**Small molecules in heart of night-fed male C57BL/6 mice across the day**

Male C57BL/6 mice were allowed food only during the dark phase (ZT12-24), their normal active period, for three weeks. Hearts were then collected at intervals around the day-night cycle and profiled by GC-TOF mass spectrometry. The study asks how feeding time affects the hexosamine pathway, which makes UDP-GlcNAc, the donor for protein O-GlcNAcylation.

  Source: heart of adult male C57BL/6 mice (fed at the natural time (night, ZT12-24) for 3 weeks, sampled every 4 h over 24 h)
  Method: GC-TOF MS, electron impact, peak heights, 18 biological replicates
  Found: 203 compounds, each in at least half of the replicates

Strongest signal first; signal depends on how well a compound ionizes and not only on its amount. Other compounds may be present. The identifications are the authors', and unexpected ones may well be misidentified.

1. Pyroglutamic acid
2. Taurine
3. Alanine
4. Lactic acid
5. Urea
6. Phosphate
7. Cholesterol
8. Creatinine
9. Glutamic acid
10. Galactose
11. Nicotinamide
12. Glycerol
13. Leucine
14. Serine
15. Pyrophosphate
16. Citric acid
17. Aspartic acid
18. Glycine
19. myo-Inositol
20. Palmitic acid
21. Inosine monophosphate
22. Valine
23. Malic acid
24. Inosine
25. Fumaric acid
26. Isoleucine
27. Adenosine
28. Hypoxanthine
29. Threonine
30. Glucose
31. Hypotaurine
32. AMP
33. Glycerol 3-phosphate
34. Ethanolamine
35. Tyrosine
36. Glucose 6-phosphate
37. MG 18:1
38. Methylmalonic acid
39. 3-Hydroxybutyric acid
40. Glutamine
41. Proline
42. Uridine
43. Heptadecanoic acid
44. Oleic acid
45. Arachidonic acid
46. Methionine
47. Maltose
48. Dehydroascorbic acid
49. Phosphoethanolamine
50. Phenylalanine
51. Gentiobiose
52. Linoleic acid
53. Squalene
54. Arachidic acid
55. Adenine
56. Uracil
57. Methionine sulfoxide
58. Sorbitol
59. Threonic acid
60. Xanthine
61. Arabitol
62. Fructose 6-phosphate
63. Pantothenic acid
64. Ornithine
65. N-Methyl-UMP
66. Fructose
67. Succinic acid
68. Behenic acid
69. 1,5-Anhydroglucitol
70. Hexanoic acid
71. Myristic acid
72. Parabanic acid
73. 2,5-Dihydroxypyrazine
74. Campesterol
75. Isopalmitic acid
76. Lysine
77. Glycolic acid
78. 2-Hydroxyglutaric acid
79. Indole-3-propionic acid
80. Tryptophan
81. Succinic semialdehyde
82. Triethanolamine
83. Adipic acid
84. Glucose 1-phosphate
85. N-Acetylaspartic acid
86. Mannose
87. 4-Hydroxybutyric acid
88. Nonadecanoic acid
89. Asparagine
90. Putrescine
91. Hydroxycarbamate
92. 2-Aminobutyric acid
93. Ribose
94. Xylitol
95. Ribitol
96. Glyceric acid
97. Aminomalonic acid
98. GABA
99. Xylose
100. Lactamide
101. Icosenoic acid
102. trans-4-Hydroxyproline
103. beta-Alanine
104. 2-Hydroxyvaleric acid
105. Erythronic acid lactone
106. Galactonic acid
107. Lyxose
108. Lactose
109. Citrulline
110. Cholestenone
111. UDP-N-acetylglucosamine
112. Lauric acid
113. Phosphoenolpyruvic acid
114. alpha-Tocopherol
115. N-Acetylmethionine
116. Xylonic acid
117. Glutathione
118. Norepinephrine
119. beta-Sitosterol
120. Xylonolactone
121. Heptanoic acid
122. Erythritol
123. Lignoceric acid
124. Pseudouridine
125. MG 16:0
126. Diethanolamine
127. MG 18:0
128. Nicotinic acid
129. Uric acid
130. Maltotriose
131. Cysteine
132. Shikimic acid
133. 5'-Methylthioadenosine
134. Montanic acid
135. Xylulose
136. Ribose 5-phosphate
137. 3-Phosphoglyceric acid
138. Pinitol
139. Picolinic acid
140. 2,3-Dihydroxypyridine
141. Pipecolic acid
142. Dihydrocholesterol
143. Sucrose
144. 6-Phosphogluconic acid
145. Ribulose 5-phosphate
146. Suberic acid
147. 2-Oxoglutaric acid
148. Panose
149. Palmitoleic acid
150. Azelaic acid
151. Levoglucosan
152. Glucoheptulose
153. 5-Aminovaleric acid
154. Indole-3-lactic acid
155. 2-Deoxytetronic acid
156. Serotonin
157. Aconitic acid
158. 5-Methoxytryptamine
159. Hexacosanoic acid
160. Guanosine
161. Homoserine
162. N-Acetylglycine
163. Sedoheptulose 7-phosphate
164. 6-Oxopiperidine-2-carboxylic acid
165. Isothreonic acid
166. Fucose
167. Glycerol 2-phosphate
168. 2-Aminoadipic acid
169. Glycerol 3-galactoside
170. Inositol 4-phosphate
171. 3,6-Anhydrogalactose
172. Alloxanic acid
173. N-Acetylneuraminic acid
174. Glucuronic acid
175. Pentono-1,4-lactone
176. Galactose 6-phosphate
177. Gondoic acid
178. Malonic acid
179. 3-Aminoisobutyric acid
180. Glutaric acid
181. Ribonic acid
182. Maleic acid
183. Raffinose
184. 1-Kestose
185. N-Acetylmannosamine
186. Ascorbic acid
187. 2-Deoxypentitol
188. Linolenic acid
189. Allantoic acid
190. 4-Aminobutyric acid
191. Gluconic acid
192. Digalacturonic acid
193. N-alpha-Acetyllysine
194. Gluconolactone
195. Xanthosine
196. Isomaltose
197. Melezitose
198. Gulonolactone
199. Galactinol
200. 3-Hydroxy-3-methylglutaric acid
201. Sophorose
202. Melibiose
203. Lactitol

Taurine, alanine and lactic acid rank near the top, as expected for cardiac muscle. Pyroglutamic acid partly forms from glutamine and glutamate during derivatization, so its rank overstates its true level. Samples from several times of day are pooled, so metabolites that swing with feeding are averaged.